PF3D7_0320100 Protein transport protein SEC22, Plasmodium falciparum [O97323]

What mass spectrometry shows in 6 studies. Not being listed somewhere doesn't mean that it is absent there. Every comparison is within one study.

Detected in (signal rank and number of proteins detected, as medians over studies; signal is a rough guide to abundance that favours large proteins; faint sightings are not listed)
gametocytes  rank 670 of 4300 (1 study)
cultured cells (Plasmodium falciparum with Homo sapiens)  rank 830 of 2500 (1 study)
stage V gametocytes  rank 870 of 2300 (1 study)
cultured cells  rank 1200 of 3800 (2 studies, 990 to 1400)
asexual blood stage (Plasmodium falciparum with Homo sapiens)  rank 1800 of 5900 (1 study)

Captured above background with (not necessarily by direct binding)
streptavidin pull-downs from Plasmodium falciparum 3D7 blood-stage parasites expressing 2xFKBP-PfVAP and FRB-miniTurbo; rapalog-induced miniTurbo recruitment to PfVAP vs no rapalog: 2.6× (n=3)